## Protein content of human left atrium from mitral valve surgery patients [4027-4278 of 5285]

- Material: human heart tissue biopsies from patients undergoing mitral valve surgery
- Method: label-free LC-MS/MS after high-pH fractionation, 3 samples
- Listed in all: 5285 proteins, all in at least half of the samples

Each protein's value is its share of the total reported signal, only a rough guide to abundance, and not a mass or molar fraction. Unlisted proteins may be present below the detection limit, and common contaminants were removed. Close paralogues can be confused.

| Rank | Gene | Abundance (ppm) | Found in |
| --- | --- | --- | --- |
| 4027 | RBMS1 | 3.3 | 3/3 |
| 4028 | ALG2 | 3.3 | 3/3 |
| 4029 | ARPP19 | 3.3 | 3/3 |
| 4030 | SDF2 | 3.3 | 3/3 |
| 4031 | STX17 | 3.3 | 3/3 |
| 4032 | PPP4R1 | 3.3 | 3/3 |
| 4033 | ERBIN | 3.3 | 3/3 |
| 4034 | SNX17 | 3.3 | 3/3 |
| 4035 | NRIP2 | 3.3 | 3/3 |
| 4036 | PIK3C3 | 3.3 | 3/3 |
| 4037 | TSPO | 3.3 | 3/3 |
| 4038 | CTBP2 | 3.3 | 3/3 |
| 4039 | DAAM1 | 3.3 | 3/3 |
| 4040 | VPS41 | 3.3 | 3/3 |
| 4041 | NEMF | 3.3 | 3/3 |
| 4042 | NT5DC3 | 3.3 | 3/3 |
| 4043 | ARHGEF17 | 3.3 | 3/3 |
| 4044 | DUSP23 | 3.3 | 3/3 |
| 4045 | PPP3CC | 3.3 | 3/3 |
| 4046 | PIN4 | 3.3 | 3/3 |
| 4047 | PPFIA1 | 3.3 | 3/3 |
| 4048 | ADD2 | 3.3 | 3/3 |
| 4049 | GSDME | 3.3 | 3/3 |
| 4050 | ENY2 | 3.3 | 3/3 |
| 4051 | NAP1L5 | 3.3 | 3/3 |
| 4052 | KIF1A | 3.2 | 3/3 |
| 4053 | BAIAP2 | 3.2 | 3/3 |
| 4054 | RAB9A | 3.2 | 3/3 |
| 4055 | RPS27 | 3.2 | 3/3 |
| 4056 | CD99L2 | 3.2 | 3/3 |
| 4057 | ARL2BP | 3.2 | 3/3 |
| 4058 | ITGB3 | 3.2 | 3/3 |
| 4059 | TOMM34 | 3.2 | 3/3 |
| 4060 | RAB34 | 3.2 | 3/3 |
| 4061 | VARS2 | 3.2 | 3/3 |
| 4062 | JAM2 | 3.2 | 3/3 |
| 4063 | PTPN6 | 3.2 | 2/3 |
| 4064 | YTHDF2 | 3.2 | 3/3 |
| 4065 | RAB13 | 3.2 | 3/3 |
| 4066 | JPT1 | 3.2 | 3/3 |
| 4067 | PRKAG1 | 3.2 | 3/3 |
| 4068 | IKBIP | 3.2 | 3/3 |
| 4069 | MYCBP2 | 3.2 | 3/3 |
| 4070 | INSR | 3.2 | 3/3 |
| 4071 | FERMT3 | 3.2 | 3/3 |
| 4072 | FBP1 | 3.2 | 3/3 |
| 4073 | CCL18 | 3.2 | 2/3 |
| 4074 | ARHGAP12 | 3.2 | 3/3 |
| 4075 | MTURN | 3.2 | 3/3 |
| 4076 | VASN | 3.2 | 3/3 |
| 4077 | SAT2 | 3.1 | 3/3 |
| 4078 | SNX4 | 3.1 | 3/3 |
| 4079 | CBX5 | 3.1 | 3/3 |
| 4080 | EMILIN2 | 3.1 | 2/3 |
| 4081 | TCF25 | 3.1 | 3/3 |
| 4082 | PTPN12 | 3.1 | 3/3 |
| 4083 | PTRH1 | 3.1 | 3/3 |
| 4084 | EMC10 | 3.1 | 3/3 |
| 4085 | ARSA | 3.1 | 3/3 |
| 4086 | MRM3 | 3.1 | 3/3 |
| 4087 | CAD | 3.1 | 3/3 |
| 4088 | RPGRIP1L | 3.1 | 2/3 |
| 4089 | STXBP6 | 3.1 | 3/3 |
| 4090 | TEP1 | 3.1 | 3/3 |
| 4091 | WDSUB1 | 3.1 | 3/3 |
| 4092 | CEP170 | 3.1 | 3/3 |
| 4093 | COG1 | 3.1 | 3/3 |
| 4094 | IRF2BP2 | 3.1 | 3/3 |
| 4095 | PPM1L | 3.1 | 3/3 |
| 4096 | ERLIN1 | 3.1 | 3/3 |
| 4097 | MINPP1 | 3.1 | 3/3 |
| 4098 | PPP1R8 | 3.1 | 3/3 |
| 4099 | FMR1 | 3.1 | 3/3 |
| 4100 | SHPK | 3.1 | 3/3 |
| 4101 | KCMF1 | 3.1 | 3/3 |
| 4102 | FADD | 3.1 | 3/3 |
| 4103 | TRAPPC4 | 3.1 | 3/3 |
| 4104 | MAP4K3 | 3.1 | 2/3 |
| 4105 | KIDINS220 | 3 | 3/3 |
| 4106 | MARCHF5 | 3 | 3/3 |
| 4107 | CHCHD5 | 3 | 3/3 |
| 4108 | ABHD2 | 3 | 3/3 |
| 4109 | ANPEP | 3 | 3/3 |
| 4110 | RBP7 | 3 | 3/3 |
| 4111 | MEAK7 | 3 | 3/3 |
| 4112 | FAM98C | 3 | 3/3 |
| 4113 | TOMM5 | 3 | 3/3 |
| 4114 | RRM1 | 3 | 3/3 |
| 4115 | NCALD | 3 | 3/3 |
| 4116 | ZNF330 | 3 | 3/3 |
| 4117 | PHKG2 | 3 | 3/3 |
| 4118 | CUTC | 3 | 3/3 |
| 4119 | CGNL1 | 3 | 3/3 |
| 4120 | OGFR | 3 | 3/3 |
| 4121 | HDAC1 | 3 | 3/3 |
| 4122 | SMTNL2 | 3 | 3/3 |
| 4123 | CDK6 | 3 | 3/3 |
| 4124 | SEPSECS | 3 | 3/3 |
| 4125 | SESN1 | 3 | 3/3 |
| 4126 | TAOK3 | 3 | 3/3 |
| 4127 | TMED8 | 3 | 3/3 |
| 4128 | ARHGEF11 | 3 | 3/3 |
| 4129 | PRKCE | 3 | 3/3 |
| 4130 | URM1 | 3 | 3/3 |
| 4131 | TRIM33 | 3 | 3/3 |
| 4132 | CPNE5 | 3 | 3/3 |
| 4133 | GALK2 | 3 | 3/3 |
| 4134 | ZNF326 | 3 | 3/3 |
| 4135 | CROT | 3 | 3/3 |
| 4136 | VPS50 | 2.9 | 3/3 |
| 4137 | HEG1 | 2.9 | 3/3 |
| 4138 | PIP5K1C | 2.9 | 3/3 |
| 4139 | DSC2 | 2.9 | 3/3 |
| 4140 | TMEM119 | 2.9 | 3/3 |
| 4141 | ZPR1 | 2.9 | 3/3 |
| 4142 | PDZD11 | 2.9 | 3/3 |
| 4143 | PRPF40A | 2.9 | 3/3 |
| 4144 | OSBPL6 | 2.9 | 3/3 |
| 4145 | POLR2H | 2.9 | 3/3 |
| 4146 | APPL2 | 2.9 | 2/3 |
| 4147 | CLPTM1 | 2.9 | 3/3 |
| 4148 | NOLC1 | 2.9 | 3/3 |
| 4149 | SYN2 | 2.9 | 3/3 |
| 4150 | RBM26 | 2.9 | 3/3 |
| 4151 | TRAPPC13 | 2.9 | 3/3 |
| 4152 | RASAL2 | 2.9 | 3/3 |
| 4153 | UBL7 | 2.9 | 3/3 |
| 4154 | NUDT12 | 2.9 | 3/3 |
| 4155 | NFIB | 2.9 | 3/3 |
| 4156 | COPS7B | 2.9 | 3/3 |
| 4157 | PSMB9 | 2.9 | 3/3 |
| 4158 | CWF19L1 | 2.9 | 2/3 |
| 4159 | CHMP7 | 2.9 | 3/3 |
| 4160 | OXNAD1 | 2.9 | 3/3 |
| 4161 | UPRT | 2.9 | 3/3 |
| 4162 | SYMPK | 2.9 | 3/3 |
| 4163 | NUP43 | 2.9 | 3/3 |
| 4164 | CTSF | 2.9 | 3/3 |
| 4165 | NMI | 2.9 | 3/3 |
| 4166 | PNN | 2.9 | 3/3 |
| 4167 | EMILIN3 | 2.9 | 2/3 |
| 4168 | PF4/PF4V1 | 2.9 | 2/3 |
| 4169 | CPNE8 | 2.9 | 3/3 |
| 4170 | MRPL42 | 2.8 | 3/3 |
| 4171 | IGFBP4 | 2.8 | 3/3 |
| 4172 | PPIP5K2 | 2.8 | 3/3 |
| 4173 | PPP3R1 | 2.8 | 3/3 |
| 4174 | DHX36 | 2.8 | 3/3 |
| 4175 | EDIL3 | 2.8 | 2/3 |
| 4176 | STK38 | 2.8 | 3/3 |
| 4177 | PATJ | 2.8 | 3/3 |
| 4178 | TTC19 | 2.8 | 3/3 |
| 4179 | CPNE2 | 2.8 | 3/3 |
| 4180 | MOB2 | 2.8 | 3/3 |
| 4181 | ZFAND1 | 2.8 | 3/3 |
| 4182 | PIGS | 2.8 | 3/3 |
| 4183 | CPE | 2.8 | 3/3 |
| 4184 | DAPK2 | 2.8 | 3/3 |
| 4185 | APBB1 | 2.8 | 3/3 |
| 4186 | ENPEP | 2.8 | 3/3 |
| 4187 | ANKRD44 | 2.8 | 3/3 |
| 4188 | CHPT1 | 2.8 | 3/3 |
| 4189 | FGGY | 2.8 | 3/3 |
| 4190 | MLST8 | 2.8 | 3/3 |
| 4191 | H1-1 | 2.8 | 3/3 |
| 4192 | COX11 | 2.8 | 3/3 |
| 4193 | DDX23 | 2.8 | 3/3 |
| 4194 | GAP43 | 2.8 | 3/3 |
| 4195 | RAB4B | 2.8 | 3/3 |
| 4196 | MAP2 | 2.8 | 3/3 |
| 4197 | CPVL | 2.8 | 3/3 |
| 4198 | VPS13D | 2.8 | 3/3 |
| 4199 | HDAC7 | 2.8 | 2/3 |
| 4200 | MASP1 | 2.8 | 3/3 |
| 4201 | TXNDC15 | 2.8 | 3/3 |
| 4202 | AGPAT1 | 2.7 | 3/3 |
| 4203 | RECK | 2.7 | 3/3 |
| 4204 | EML3 | 2.7 | 3/3 |
| 4205 | VAMP5 | 2.7 | 3/3 |
| 4206 | GMFG | 2.7 | 3/3 |
| 4207 | PDE5A | 2.7 | 3/3 |
| 4208 | PNPLA4 | 2.7 | 3/3 |
| 4209 | CRPPA | 2.7 | 3/3 |
| 4210 | WDR47 | 2.7 | 3/3 |
| 4211 | CWC15 | 2.7 | 3/3 |
| 4212 | SON | 2.7 | 3/3 |
| 4213 | MRPL54 | 2.7 | 3/3 |
| 4214 | JCAD | 2.7 | 3/3 |
| 4215 | DAAM2 | 2.7 | 2/3 |
| 4216 | PSMB10 | 2.7 | 3/3 |
| 4217 | GM2A | 2.7 | 3/3 |
| 4218 | ARAP1 | 2.7 | 3/3 |
| 4219 | DIS3 | 2.7 | 3/3 |
| 4220 | PEX11B | 2.7 | 3/3 |
| 4221 | EPHA4 | 2.7 | 3/3 |
| 4222 | ERGIC2 | 2.7 | 3/3 |
| 4223 | OS9 | 2.7 | 3/3 |
| 4224 | ACP2 | 2.7 | 3/3 |
| 4225 | GCC2 | 2.7 | 2/3 |
| 4226 | PPP1R11 | 2.7 | 3/3 |
| 4227 | ADCY9 | 2.7 | 3/3 |
| 4228 | MZT2B/MZT2A | 2.7 | 3/3 |
| 4229 | DNM1 | 2.7 | 3/3 |
| 4230 | DNAJC5 | 2.7 | 3/3 |
| 4231 | PLXNA1 | 2.7 | 3/3 |
| 4232 | PRKG2 | 2.7 | 3/3 |
| 4233 | CRTC3 | 2.7 | 3/3 |
| 4234 | ENPP1 | 2.7 | 3/3 |
| 4235 | VPS52 | 2.7 | 3/3 |
| 4236 | CTNNA2 | 2.7 | 3/3 |
| 4237 | NOP10 | 2.7 | 3/3 |
| 4238 | TASOR | 2.7 | 3/3 |
| 4239 | MTMR1 | 2.7 | 3/3 |
| 4240 | UBXN7 | 2.7 | 3/3 |
| 4241 | PIGO | 2.7 | 3/3 |
| 4242 | CPXM2 | 2.7 | 3/3 |
| 4243 | TNIK | 2.6 | 3/3 |
| 4244 | SLC27A4 | 2.6 | 3/3 |
| 4245 | PLRG1 | 2.6 | 3/3 |
| 4246 | IGF2BP3 | 2.6 | 3/3 |
| 4247 | GYPA | 2.6 | 3/3 |
| 4248 | OCRL | 2.6 | 3/3 |
| 4249 | RBM10 | 2.6 | 3/3 |
| 4250 | ATG4B | 2.6 | 3/3 |
| 4251 | CNOT1 | 2.6 | 3/3 |
| 4252 | PPP6R1 | 2.6 | 3/3 |
| 4253 | DCAF7 | 2.6 | 3/3 |
| 4254 | AMPD3 | 2.6 | 3/3 |
| 4255 | SLFN5 | 2.6 | 3/3 |
| 4256 | PTDSS2 | 2.6 | 3/3 |
| 4257 | SCYL2 | 2.6 | 3/3 |
| 4258 | GLA | 2.6 | 3/3 |
| 4259 | HMGN1 | 2.6 | 2/3 |
| 4260 | PRKAB1 | 2.6 | 3/3 |
| 4261 | TTC9C | 2.6 | 3/3 |
| 4262 | CASKIN2 | 2.6 | 3/3 |
| 4263 | SURF4 | 2.6 | 3/3 |
| 4264 | ARHGAP18 | 2.6 | 3/3 |
| 4265 | CTNND2 | 2.6 | 3/3 |
| 4266 | TRADD | 2.6 | 3/3 |
| 4267 | ITGAM | 2.6 | 3/3 |
| 4268 | GIGYF2 | 2.5 | 3/3 |
| 4269 | TAX1BP1 | 2.5 | 3/3 |
| 4270 | PRAF2 | 2.5 | 3/3 |
| 4271 | SLC9A6 | 2.5 | 3/3 |
| 4272 | HAPLN3 | 2.5 | 3/3 |
| 4273 | DCTD | 2.5 | 3/3 |
| 4274 | HSF1 | 2.5 | 3/3 |
| 4275 | FAM234A | 2.5 | 3/3 |
| 4276 | PPP1R13B | 2.5 | 3/3 |
| 4277 | PCYOX1L | 2.5 | 3/3 |
| 4278 | AP3S1 | 2.5 | 3/3 |